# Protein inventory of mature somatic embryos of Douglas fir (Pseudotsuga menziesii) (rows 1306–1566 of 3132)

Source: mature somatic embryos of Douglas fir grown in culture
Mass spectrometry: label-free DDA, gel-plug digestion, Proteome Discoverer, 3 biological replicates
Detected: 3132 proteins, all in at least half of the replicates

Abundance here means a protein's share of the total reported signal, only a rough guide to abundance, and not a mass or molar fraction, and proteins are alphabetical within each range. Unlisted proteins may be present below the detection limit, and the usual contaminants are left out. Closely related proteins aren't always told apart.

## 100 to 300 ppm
id	description
PSME_00001524-RA	serine/threonine-protein phosphatase 6 regulatory subunit 3 isoform X3
PSME_00001722-RA	probable rhamnogalacturonate lyase B
PSME_00002213-RA	NEDD8-conjugating enzyme Ubc12-like isoform X1
PSME_00003132-RA	stem-specific protein TSJT1
PSME_00006091-RA	THUMP domain-containing protein 1 homolog
PSME_00006540-RA	MICOS complex subunit Mic10
PSME_00006668-RA	nuclear pore complex protein NUP155
PSME_00008044-RA	ubiquitin carboxyl-terminal hydrolase 12 isoform X2
PSME_00009529-RA	general transcriptional corepressor ssn6 isoform X1
PSME_00010234-RA	citrate synthase, mitochondrial
PSME_00010785-RA	10 kDa chaperonin-like
PSME_00011536-RA	26S proteasome non-ATPase regulatory subunit 7 homolog A
PSME_00012389-RA	phosphomannomutase-like isoform X2
PSME_00013813-RA	DNA-directed RNA polymerase V subunit 1
PSME_00016306-RA	40S ribosomal protein S19-3
PSME_00017219-RA	uncharacterized GPI-anchored protein At1g61900-like
PSME_00019619-RA	40S ribosomal protein S24-1
PSME_00022879-RA	myosin heavy chain, skeletal muscle
PSME_00024109-RA	ADP,ATP carrier protein 1, mitochondrial-like
PSME_00024734-RA	UDP-arabinopyranose mutase 1
PSME_00027142-RA	aldo-keto reductase family 4 member C9
PSME_00028690-RA	probable serine/threonine-protein kinase At4g35230
PSME_00029548-RA	isoamylase-type starch debranching enzyme
PSME_00029905-RA	bifunctional aspartate aminotransferase and glutamate/aspartate-prephenate aminotransferase
PSME_00031579-RA	LOW QUALITY PROTEIN: probable glutamate carboxypeptidase 2
PSME_00032253-RA	soluble inorganic pyrophosphatase 1 isoform X1
PSME_00033160-RA	pumilio homolog 1
PSME_00033403-RA	grpE protein homolog, mitochondrial isoform X1
PSME_00034630-RA	signal recognition particle subunit SRP72
PSME_00039878-RA	myelodysplasia-myeloid leukemia factor 1-interacting protein
PSME_00040542-RA	ras-related protein RABA1f
PSME_00042913-RA	DPP6 N-terminal domain-like protein
PSME_00043627-RA	hypersensitive-induced response protein 4
PSME_00044995-RA	activator of 90 kDa heat shock protein ATPase homolog
PSME_00051235-RA	2-methyl-6-phytyl-1,4-hydroquinone methyltransferase, chloroplastic-like
PSME_00052690-RA	galacturonosyltransferase 8
PSME_00052927-RA	ubiquitin-conjugating enzyme E2 5A-like
PSME_00055509-RA	blue copper protein-like

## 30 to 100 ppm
gene or accession	description
PSME_00000094-RA	DNA replication licensing factor MCM2
PSME_00000102-RA	psbP domain-containing protein 1, chloroplastic isoform X1
PSME_00000131-RA	ATP-dependent Clp protease ATP-binding subunit clpA homolog CD4B, chloroplastic
PSME_00000143-RA	probable histone H2A.2
PSME_00000474-RA	mitotic checkpoint protein BUB3.1
PSME_00000597-RA	molybdopterin biosynthesis protein CNX1
PSME_00000641-RA	Uncharacterized protein L484_007981
PSME_00000653-RA	catalytic, putative
PSME_00001066-RA	protein transport protein SEC23
PSME_00001299-RA	tetraspanin-8
PSME_00001595-RA	acidic leucine-rich nuclear phosphoprotein 32-related protein
PSME_00001596-RA	PERQ amino acid-rich with GYF domain-containing protein 2, putative isoform 1
PSME_00001805-RA	mitochondrial acidic protein MAM33-like
PSME_00002358-RA	phosphoenolpyruvate carboxykinase
PSME_00002437-RA	protein decapping 5 isoform X1
PSME_00002465-RA	acetylornithine deacetylase-like
PSME_00002692-RA	L-ascorbate oxidase homolog
PSME_00003124-RA	UDP-glucose:glycoprotein glucosyltransferase
PSME_00003421-RA	cytochrome c
PSME_00004099-RA	cytochrome c oxidase subunit 5b-2, mitochondrial
PSME_00004141-RA	arginine--tRNA ligase, cytoplasmic
PSME_00004251-RA	glycoside hydrolase family 18 protein
PSME_00004639-RA	glycoside hydrolase family 18 protein
PSME_00004716-RA	valine--tRNA ligase
PSME_00005334-RA	actin
PSME_00005358-RA	40S ribosomal protein S24-1-like
PSME_00005427-RA	probable glycerophosphoryl diester phosphodiesterase 2
PSME_00005428-RA	glycerophosphodiester phosphodiesterase GDPDL6
PSME_00005834-RA	translocase of chloroplast 34, chloroplastic
PSME_00005937-RA	calnexin homolog
PSME_00006060-RA	nudix hydrolase 19, chloroplastic
PSME_00006163-RA	AAA-type ATPase family protein
PSME_00006186-RA	citrate synthase, mitochondrial
PSME_00006322-RA	imidazole glycerol phosphate synthase hisHF, chloroplastic isoform X1
PSME_00007049-RA	ADP,ATP carrier protein 1, mitochondrial-like
PSME_00007228-RA	pumilio homolog 2-like
PSME_00007502-RA	mannose-1-phosphate guanyltransferase alpha isoform X1
PSME_00007511-RA	GDSL esterase/lipase At4g01130-like
PSME_00007734-RA	65-kDa microtubule-associated protein 6
PSME_00007744-RA	probable inactive receptor kinase At5g10020
PSME_00007870-RA	THO complex subunit 4D
PSME_00007931-RA	LOW QUALITY PROTEIN: presequence protease 1, chloroplastic/mitochondrial-like, partial
PSME_00007963-RA	glycerate dehydrogenase isoform X1
PSME_00008299-RA	aldehyde dehydrogenase family 2 member C4
PSME_00008482-RA	3-oxoacyl-synthase III
PSME_00008578-RA	aldose reductase
PSME_00008845-RA	elongation factor 1-gamma 2-like
PSME_00008982-RA	phosphoribosylglycinamide formyltransferase, chloroplastic
PSME_00009106-RA	dynamin-related protein 3A
PSME_00009571-RA	alpha-L-arabinofuranosidase 1
PSME_00009929-RA	protein pleiotropic regulatory locus 1
PSME_00010153-RA	
PSME_00010402-RA	serine carboxypeptidase-like 42
PSME_00010463-RA	putative cell division cycle ATPase
PSME_00010464-RA	serine/arginine-rich-splicing factor SR34-like
PSME_00010698-RA	flap endonuclease-1, putative
PSME_00010716-RA	acyl-CoA-binding domain-containing protein 4
PSME_00010930-RA	heat shock protein 70
PSME_00010934-RA	peptidyl-prolyl cis-trans isomerase CYP40
PSME_00011218-RA	dnaJ homolog 1, mitochondrial-like
PSME_00011312-RA	plastidic glucose transporter 4-like
PSME_00011517-RA	protein ROOT HAIR DEFECTIVE 3 homolog 1
PSME_00011968-RA	hemiasterlin resistant protein 1
PSME_00012512-RA	NAD-dependent malic enzyme 62 kDa isoform, mitochondrial
PSME_00012645-RA	magnesium-chelatase subunit ChlI, chloroplastic
PSME_00012693-RA	putative proline--tRNA ligase C19C7.06
PSME_00012694-RA	bifunctional glutamate/proline--tRNA ligase-like isoform X2
PSME_00012845-RA	60S ribosomal protein L7a
PSME_00012922-RA	probable NAD(P)H dehydrogenase (quinone) FQR1-like 1
PSME_00013274-RA	glutathione synthetase, chloroplastic
PSME_00013276-RA	Glutathione synthetase 2 isoform 1
PSME_00013814-RA	
PSME_00014205-RA	branched-chain amino acid aminotransferase, putative
PSME_00014795-RA	ubiquitin-conjugating enzyme E2 variant 1D
PSME_00014828-RA	isocitrate dehydrogenase
PSME_00015026-RA	UDP-glucuronic acid decarboxylase 5
PSME_00015164-RA	probable 6-phosphogluconolactonase 4, chloroplastic isoform X1
PSME_00015568-RA	4-coumarate--CoA ligase 2
PSME_00015876-RA	peptidyl-prolyl cis-trans isomerase CYP22
PSME_00015976-RA	FACT complex subunit SSRP1
PSME_00016267-RA	18 kDa seed maturation protein
PSME_00016744-RA	60S ribosomal protein L32-1
PSME_00017034-RA	40S ribosomal protein S12-like
PSME_00017170-RA	probable aldo-keto reductase 1-like
PSME_00017206-RA	DNA-directed RNA polymerase V subunit 7 isoform X1
PSME_00017503-RA	eukaryotic translation initiation factor 4E-1-like
PSME_00017555-RA	SNF1-related protein kinase regulatory subunit gamma-1-like
PSME_00017679-RA	protein SGT1 homolog
PSME_00017753-RA	glycerophosphodiester phosphodiesterase GDPDL3 isoform X1
PSME_00017765-RA	1,4-dihydroxy-2-naphthoyl-CoA synthase, peroxisomal isoform X1
PSME_00017913-RA	acyl-CoA-binding domain-containing protein 4-like isoform X2
PSME_00017996-RA	CUGBP Elav-like family member 5
PSME_00018130-RA	zinc finger protein 622 isoform X1
PSME_00018255-RA	oleoyl-acyl carrier protein thioesterase 2, chloroplastic
PSME_00018453-RA	flowering time control protein FCA-like isoform X5
PSME_00018462-RA	NtPRp27-like protein precursor
PSME_00018767-RA	acetyl-CoA carboxylase beta subunit (chloroplast)
PSME_00018936-RA	probable rhamnose biosynthetic enzyme 1
PSME_00019001-RA	methionine aminopeptidase 2B-like
PSME_00019347-RA	nucleolar phosphoprotein, putative
PSME_00019358-RA	allene oxide cyclase 2, chloroplastic
PSME_00019428-RA	probable nucleolar protein 5-2
PSME_00019641-RA	guanine nucleotide-binding protein subunit beta-2
PSME_00019699-RA	probable xyloglucan endotransglucosylase/hydrolase protein B
PSME_00019960-RA	poly-A binding protein, putative
PSME_00019961-RA	Stearoy-ACP desaturase
PSME_00020215-RA	6-phosphogluconate dehydrogenase, decarboxylating 1, chloroplastic-like isoform X3
PSME_00020679-RA	glutamate--tRNA ligase, cytoplasmic
PSME_00021336-RA	CF1 beta subunit of ATP synthase (chloroplast)
PSME_00021754-RA	putative methyltransferase DDB_G0268948
PSME_00022398-RA	cysteine desulfurase 2, chloroplastic
PSME_00022451-RA	adenosylhomocysteinase
PSME_00022639-RA	Tubulin beta-1 chain
PSME_00023234-RA	nuclear pore complex protein NUP98A
PSME_00023643-RA	selenoprotein O-like, partial
PSME_00023822-RA	serine/threonine-protein kinase SAPK1 isoform X2
PSME_00023958-RA	homoserine kinase
PSME_00023998-RA	zinc ion-binding protein, putative
PSME_00025010-RA	leucine--tRNA ligase, cytoplasmic
PSME_00025221-RA	vesicle-associated protein 1-2
PSME_00025259-RA	tRNA 2'-phosphotransferase 1
PSME_00025339-RA	threonine dehydratase biosynthetic, chloroplastic-like
PSME_00025544-RA	putative glucose-6-phosphate 1-epimerase
PSME_00025818-RA	CTP synthase-like isoform X1
PSME_00025842-RA	internal alternative NAD(P)H-ubiquinone oxidoreductase A1, mitochondrial-like
PSME_00025936-RA	glucose-6-phosphate/phosphate translocator 2, chloroplastic-like
PSME_00026290-RA	not_annotated
PSME_00026591-RA	not_annotated
PSME_00026624-RA	Stearoy-ACP desaturase
PSME_00027085-RA	double-stranded RNA-binding protein 1-like
PSME_00027180-RA	peptidyl-prolyl cis-trans isomerase FKBP53
PSME_00027881-RA	hepatoma-derived growth factor-related protein 2-like
PSME_00027914-RA	arogenate dehydratase/prephenate dehydratase 1, chloroplastic-like isoform X5
PSME_00028035-RA	actin cytoskeleton-regulatory complex protein PAN1
PSME_00028317-RA	NADH-cytochrome b5 reductase-like protein
PSME_00028525-RA	bifunctional protein FolD 4, chloroplastic isoform X1
PSME_00029276-RA	cysteine proteinase RD19a-like
PSME_00029621-RA	Actin 7 isoform 1
PSME_00029794-RA	Periplasmic beta-glucosidase
PSME_00029838-RA	DEAD-box ATP-dependent RNA helicase 8
PSME_00030167-RA	momilactone A synthase-like
PSME_00030188-RA	probable ribokinase
PSME_00030199-RA	
PSME_00030232-RA	probable aquaporin PIP2-8
PSME_00030482-RA	probable glutamyl endopeptidase, chloroplastic isoform X3
PSME_00030740-RA	D-isomer specific 2-hydroxyacid dehydrogenase family protein isoform 2
PSME_00030982-RA	probable acyl-CoA dehydrogenase IBR3
PSME_00031028-RA	UDP-glucuronic acid decarboxylase 2-like
PSME_00031210-RA	protein EARLY RESPONSIVE TO DEHYDRATION 15-like
PSME_00031225-RA	mitochondrial aldehyde dehydrogenase family protein
PSME_00031252-RA	hypersensitive-induced response protein 1
PSME_00031331-RA	alpha-1,4-glucan-protein synthase
PSME_00031787-RA	bifunctional 3-dehydroquinate dehydratase/shikimate dehydrogenase, chloroplastic isoform X1
PSME_00031944-RA	not_annotated
PSME_00032043-RA	Mitochondrial ATP synthase subunit G protein
PSME_00032204-RA	serine hydroxymethyltransferase 3, chloroplastic-like
PSME_00032391-RA	exocyst complex component SEC10
PSME_00032528-RA	60S ribosomal protein L36-2-like
PSME_00032667-RA	histone acetyltransferase type B catalytic subunit
PSME_00032843-RA	hexokinase-1-like
PSME_00033350-RA	Proteasome inhibitor-related
PSME_00033648-RA	small nuclear ribonucleoprotein E isoform X1
PSME_00033842-RA	eukaryotic translation initiation factor 3 subunit J-like
PSME_00033902-RA	short-chain dehydrogenase reductase 2a
PSME_00034056-RA	omega-hydroxypalmitate O-feruloyl transferase-like isoform X2
PSME_00034257-RA	UDP-glycosyltransferase 86A1-like
PSME_00034797-RA	glycine cleavage system H protein, mitochondrial-like
PSME_00034966-RA	pheophorbide a oxygenase, chloroplastic-like
PSME_00035171-RA	probable UMP/CMP kinase 3 isoform X1
PSME_00035355-RA	multiple organellar RNA editing factor 2, chloroplastic-like
PSME_00035361-RA	late embryogenesis abundant protein EMB564-like
PSME_00035461-RA	probable ATP synthase 24 kDa subunit, mitochondrial
PSME_00035525-RA	EH domain-containing protein 1-like isoform X2
PSME_00036372-RA	Senescence/dehydration-associated protein-like protein
PSME_00037049-RA	DEAD-box ATP-dependent RNA helicase 37-like
PSME_00037317-RA	Uncharacterized protein TCM_006229
PSME_00037499-RA	37S ribosomal protein S9, mitochondrial
PSME_00037641-RA	expansin-A4
PSME_00038507-RA	BON1-associated protein 2
PSME_00038683-RA	probable polygalacturonase non-catalytic subunit JP650
PSME_00039185-RA	calcium-dependent protein kinase 3
PSME_00039505-RA	xylulose kinase-like isoform X3
PSME_00039551-RA	putative clathrin assembly protein At2g25430
PSME_00039717-RA	conserved oligomeric Golgi complex subunit 5
PSME_00040089-RA	neutral alpha-glucosidase C-like
PSME_00040415-RA	ATP-dependent RNA helicase-like protein DB10
PSME_00040453-RA	IAA-amino acid hydrolase ILR1-like 5 isoform X1
PSME_00040617-RA	protein fluG isoform X3
PSME_00041395-RA	
PSME_00041516-RA	GDSL esterase/lipase At4g01130 isoform X1
PSME_00042204-RA	ubiquitin-conjugating enzyme E2 4
PSME_00042388-RA	mitochondrial uncoupling protein 1-like
PSME_00042786-RA	protein CLP1 homolog
PSME_00042998-RA	ankyrin repeat and SAM domain-containing protein 6 isoform X1
PSME_00043730-RA	grpE protein homolog, mitochondrial
PSME_00044181-RA	nitrilase-like protein 2
PSME_00044683-RA	ran-binding protein 10-like isoform X2
PSME_00044856-RA	acetyl-CoA carboxylase 1-like
PSME_00045047-RA	protein YLS2-like
PSME_00045638-RA	60S ribosomal protein L13-1
PSME_00045933-RA	urease accessory protein G isoform X1
PSME_00046256-RA	primary amine oxidase-like
PSME_00046448-RA	2-oxoglutarate-iron(II)-dependent oxygenase
PSME_00047031-RA	ras-related protein Rab11A
PSME_00047569-RA	glucan endo-1,3-beta-glucosidase-like
PSME_00047600-RA	glucan endo-1,3-beta-glucosidase 3 isoform X2
PSME_00047697-RA	ubiquitin-conjugating enzyme E2 27 isoform X1
PSME_00047961-RA	cationic peroxidase 1-like
PSME_00048085-RA	acetylglutamate kinase, chloroplastic isoform X3
PSME_00048781-RA	aminoacylase-1 isoform X1
PSME_00048919-RA	cleavage and polyadenylation specificity factor subunit 3-I isoform X2
PSME_00049441-RA	indole-3-acetic acid-amido synthetase GH3.6
PSME_00050055-RA	probable NAD(P)H dehydrogenase (quinone) FQR1-like 1
PSME_00050456-RA	single-stranded DNA-binding protein, mitochondrial
PSME_00051470-RA	hydroxyphenylpyruvate reductase-like, partial
PSME_00051893-RA	L-lactate dehydrogenase A-like
PSME_00052443-RA	allene oxide synthase
PSME_00052990-RA	mitochondrial import receptor subunit TOM20-like
PSME_00053923-RA	lipoamide acyltransferase component of branched-chain alpha-keto acid dehydrogenase complex, mitochondrial isoform X2
PSME_00054683-RA	probable glutathione S-transferase
PSME_00055005-RA	DNA-directed RNA polymerases IV and V subunit 2
PSME_00055987-RA	putative GDP-L-fucose synthase 2
PSME_00056929-RA	alpha-1,4-glucan-protein synthase